Ccz1 (Vacuolar fusion protein CCZ1 homolog), Drosophila melanogaster

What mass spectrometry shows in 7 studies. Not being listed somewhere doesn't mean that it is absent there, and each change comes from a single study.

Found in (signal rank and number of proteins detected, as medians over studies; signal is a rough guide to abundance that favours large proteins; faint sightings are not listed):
• S2R+ cells  #2600 of 4300 (1 study)
• head  #3200 of 5800 (2 studies, 3000 to 3400)
• prepupa  #3500 of 6900 (1 study)
• larva  #3400 of 5000 (1 study)
• testis  #3800 of 5700 (1 study)

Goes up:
• P. entomophila infection (16 h) vs uninfected — dissected guts of adult female Drosophila melanogaster — 2.1× (n=5)

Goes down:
• Virilizer knockdown vs lacZ control knockdown — Drosophila S2R+ cells — 1.9× (n=4)

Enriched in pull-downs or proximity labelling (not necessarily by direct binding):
• MIM-Emerald pull-down vs yw control pull-down — anti-GFP pull-downs from salivary glands of third instar Drosophila melanogaster larvae — 4.1× (n=4)